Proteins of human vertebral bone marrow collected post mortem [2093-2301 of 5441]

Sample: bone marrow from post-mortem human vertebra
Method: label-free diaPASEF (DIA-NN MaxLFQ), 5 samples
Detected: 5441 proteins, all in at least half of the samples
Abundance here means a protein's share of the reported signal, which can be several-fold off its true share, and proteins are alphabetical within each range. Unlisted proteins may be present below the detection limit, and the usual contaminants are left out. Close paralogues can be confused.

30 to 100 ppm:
AARSD1, Alanyl-tRNA editing protein Aarsd1
ACAP1, Arf-GAP with coiled-coil, ANK repeat and PH domain-containing protein 1
ACP3, Prostatic acid phosphatase
AGL, Glycogen debranching enzyme
ALAS2, 5-aminolevulinate synthase, erythroid-specific, mitochondrial
ALDH16A1, Aldehyde dehydrogenase family 16 member A1
ALDH1L2, Mitochondrial 10-formyltetrahydrofolate dehydrogenase
ANKS1A, Ankyrin repeat and SAM domain-containing protein 1A
AP3B1, AP-3 complex subunit beta-1
AP3D1, AP-3 complex subunit delta-1
APOL3, Apolipoprotein L3
APTX, Aprataxin
ARF5, ADP-ribosylation factor 5
ATAD2, ATPase family AAA domain-containing protein 2
ATP5F1D, ATP synthase F(1) complex subunit delta, mitochondrial
ATP6V1B1/ATP6V1B2, V-type proton ATPase subunit B, kidney isoform
ATP6V1B2, V-type proton ATPase subunit B, brain isoform
ATP6V1H, V-type proton ATPase subunit H
BANF1, Barrier-to-autointegration factor
BGN, Biglycan
BLOC1S3, Biogenesis of lysosome-related organelles complex 1 subunit 3
BRCC3, Lys-63-specific deubiquitinase BRCC36
BZW1, eIF5-mimic protein 2
C1R, Complement C1r subcomponent
CAPNS1, Calpain small subunit 1
CCDC88A, Girdin
CDC73, Parafibromin
CEP85, Centrosomal protein of 85 kDa
CIP2A, Protein CIP2A
CIT, Citron Rho-interacting kinase
CLGN, Calmegin
CLU, Clusterin
CMPK2, UMP-CMP kinase 2, mitochondrial
CNOT1, CCR4-NOT transcription complex subunit 1
CNRIP1, CB1 cannabinoid receptor-interacting protein 1
CPNE2, Copine-2
CPSF3, Cleavage and polyadenylation specificity factor subunit 3
CPT2, Carnitine O-palmitoyltransferase 2, mitochondrial
CROCC, Rootletin
CSTF1, Cleavage stimulation factor subunit 1
CTPS1, CTP synthase 1
CTR9, RNA polymerase-associated protein CTR9 homolog
CUL5, Cullin-5
CXCL12, Stromal cell-derived factor 1
CYB5R4, Cytochrome b5 reductase 4
CYRIB, CYFIP-related Rac1 interactor B
DCTN3, Dynactin subunit 3
DCTPP1, dCTP pyrophosphatase 1
DDB2, DNA damage-binding protein 2
DENND2D, DENN domain-containing protein 2D
DNAJB1, DnaJ homolog subfamily B member 1
DNAJC11, DnaJ homolog subfamily C member 11
DNM1, Dynamin-1
DUSP3, Dual specificity protein phosphatase 3
EFHD2, EF-hand domain-containing protein D2
EIF2B2, Translation initiation factor eIF2B subunit beta
EIF2B4, Translation initiation factor eIF2B subunit delta
ENDOD1, Endonuclease domain-containing 1 protein
EXOSC5, Exosome complex component RRP46
EZR, Ezrin
FAM120A, Constitutive coactivator of PPAR-gamma-like protein 1
FAR1, Fatty acyl-CoA reductase 1
FARSB, Phenylalanine--tRNA ligase beta subunit
FDPS, Farnesyl pyrophosphate synthase
FOXK1, Forkhead box protein K1
FRMD8, FERM domain-containing protein 8
GALE, UDP-glucose 4-epimerase
GAR1, H/ACA ribonucleoprotein complex subunit 1
GCLC, Glutamate--cysteine ligase catalytic subunit
GIT2, ARF GTPase-activating protein GIT2
GLRX3, Glutaredoxin-3
GP9, Platelet glycoprotein IX
GPX1, Glutathione peroxidase 1
GPX3, Glutathione peroxidase 3
HAT1, Histone acetyltransferase type B catalytic subunit
HCK, Tyrosine-protein kinase HCK
HLA-DPB1, HLA class II histocompatibility antigen, DP beta 1 chain
HMG20A, High mobility group protein 20A
IL18, Interleukin-18
INA, Alpha-internexin
IRF2BP2, Interferon regulatory factor 2-binding protein 2
IWS1, Protein IWS1 homolog
KCTD12, BTB/POZ domain-containing protein KCTD12
KYAT3, Kynurenine--oxoglutarate transaminase 3
LPCAT2, Lysophosphatidylcholine acyltransferase 2
LRRK1, Leucine-rich repeat serine/threonine-protein kinase 1
LSM1, U6 snRNA-associated Sm-like protein LSm1
LSM8, U6 snRNA-associated Sm-like protein LSm8
MAP2K1, Dual specificity mitogen-activated protein kinase kinase 1
MAPRE1, Microtubule-associated protein RP/EB family member 1
MDH1, Malate dehydrogenase, cytoplasmic
MECR, Enoyl-[acyl-carrier-protein] reductase, mitochondrial
MEST, Mesoderm-specific transcript homolog protein
MGAT2, Alpha-1,6-mannosyl-glycoprotein 2-beta-N-acetylglucosaminyltransferase
MPIG6B, Megakaryocyte and platelet inhibitory receptor G6b
MRC1, Macrophage mannose receptor 1
MRPL14, Large ribosomal subunit protein uL14m
MRPL37, Large ribosomal subunit protein mL37
MRRF, Ribosome-recycling factor, mitochondrial
MTA2, Metastasis-associated protein MTA2
MTIF2, Translation initiation factor IF-2, mitochondrial
MTREX, Exosome RNA helicase MTR4
MVP, Major vault protein
NAXE, NAD(P)H-hydrate epimerase
NCKAP1L, Nck-associated protein 1-like
NEK9, Serine/threonine-protein kinase Nek9
NHLRC3, NHL repeat-containing protein 3
NIPBL, Nipped-B-like protein
NMNAT3, Nicotinamide/nicotinic acid mononucleotide adenylyltransferase 3
NNMT, Nicotinamide N-methyltransferase
NPC2, NPC intracellular cholesterol transporter 2
NRDC, Nardilysin
NSMCE4A, Non-structural maintenance of chromosomes element 4 homolog A
NUBP2, Cytosolic Fe-S cluster assembly factor NUBP2
NUCB1, Nucleobindin-1
NUP85, Nuclear pore complex protein Nup85
OAS3, 2'-5'-oligoadenylate synthase 3
OCIAD1, OCIA domain-containing protein 1
OLR1, Oxidized low-density lipoprotein receptor 1
OPA1, Dynamin-like GTPase OPA1, mitochondrial
OTULIN, Ubiquitin thioesterase otulin
PARVG, Gamma-parvin
PCYT1A, Choline-phosphate cytidylyltransferase A
PDHB, Pyruvate dehydrogenase E1 component subunit beta, mitochondrial
PDK3, [Pyruvate dehydrogenase (acetyl-transferring)] kinase isozyme 3, mitochondrial
PES1, Pescadillo homolog
PI4KA, Phosphatidylinositol 4-kinase alpha
PIK3R4, Phosphoinositide 3-kinase regulatory subunit 4
PLCG2, 1-phosphatidylinositol 4,5-bisphosphate phosphodiesterase gamma-2
PLEK, Pleckstrin
PLIN1, Perilipin-1
POLA1, DNA polymerase alpha catalytic subunit
PPP1R7, Protein phosphatase 1 regulatory subunit 7
PRP4K, Serine/threonine-protein kinase PRP4 homolog
PRPF19, Pre-mRNA-processing factor 19
PSIP1, PC4 and SFRS1-interacting protein
PTPN9, Tyrosine-protein phosphatase non-receptor type 9
PUF60, Poly(U)-binding-splicing factor PUF60
QKI, KH domain-containing RNA-binding protein QKI
RABGAP1L, Rab GTPase-activating protein 1-like
RB1, Retinoblastoma-associated protein
RBM15, RNA-binding protein 15
RBM17, Splicing factor 45
RBP7, Retinoid-binding protein 7
RCN1, Reticulocalbin-1
RENBP, N-acylglucosamine 2-epimerase
RFC3, Replication factor C subunit 3
RILP, Rab-interacting lysosomal protein
RNASEH2A, Ribonuclease H2 subunit A
RNPS1, RNA-binding protein with serine-rich domain 1
RPF2, Ribosome production factor 2 homolog
RTRAF, RNA transcription, translation and transport factor protein
SAR1A, Small COPII coat GTPase SAR1A
SASH3, SAM and SH3 domain-containing protein 3
SCAF4, SR-related and CTD-associated factor 4
SEC14L2, SEC14-like protein 2
SEC61A1, Protein transport protein Sec61 subunit alpha isoform 1
SERPINA6, Corticosteroid-binding globulin
SLC27A3, Long-chain fatty acid transport protein 3
SLFN11, Schlafen family member 11
SLFN5, Schlafen family member 5
SMARCC1, SWI/SNF complex subunit SMARCC1
SMARCC2, SWI/SNF complex subunit SMARCC2
SMPD4, Sphingomyelin phosphodiesterase 4
SNU13, NHP2-like protein 1
SNX15, Sorting nexin-15
SPECC1, Cytospin-B
ST13P5, Putative protein FAM10A5
STAB2, Stabilin-2
STAT2, Signal transducer and activator of transcription 2
STRAP, Serine-threonine kinase receptor-associated protein
STX11, Syntaxin-11
SUZ12, Polycomb protein SUZ12
SYMPK, Symplekin
SYNCRIP, Heterogeneous nuclear ribonucleoprotein Q
TAOK3, Serine/threonine-protein kinase TAO3
TARDBP, TAR DNA-binding protein 43
TCOF1, Treacle protein
THEM6, Protein THEM6
THOC3, THO complex subunit 3
TIPRL, TIP41-like protein
TMEM63A, Mechanosensitive cation channel TMEM63A
TNFAIP2, Tumor necrosis factor alpha-induced protein 2
TOMM34, Mitochondrial import receptor subunit TOM34
TPMT, Thiopurine S-methyltransferase
TPT1, Translationally-controlled tumor protein
TRAPPC8, Trafficking protein particle complex subunit 8
TRIM21, E3 ubiquitin-protein ligase TRIM21
TRMT112, Multifunctional methyltransferase subunit TRM112-like protein
TST, Thiosulfate sulfurtransferase
TUBB1, Tubulin beta-1 chain
UBQLN1, Ubiquilin-1
UFD1, Ubiquitin recognition factor in ER-associated degradation protein 1
UHRF1, E3 ubiquitin-protein ligase UHRF1
UHRF2, E3 ubiquitin-protein ligase UHRF2
UPF1, Regulator of nonsense transcripts 1
UQCRB, Cytochrome b-c1 complex subunit 7
USP10, Ubiquitin carboxyl-terminal hydrolase 10
USP47, Ubiquitin carboxyl-terminal hydrolase 47
UTP11, Probable U3 small nucleolar RNA-associated protein 11
WAS, Actin nucleation-promoting factor WAS
WBP11, WW domain-binding protein 11
WDR43, WD repeat-containing protein 43
WDR87, WD repeat-containing protein 87
XAB2, Pre-mRNA-splicing factor SYF1
YARS1, Tyrosine--tRNA ligase, cytoplasmic
ZCCHC3, Zinc finger CCHC domain-containing protein 3
ZMIZ1, Zinc finger MIZ domain-containing protein 1
ZNF207, BUB3-interacting and GLEBS motif-containing protein ZNF207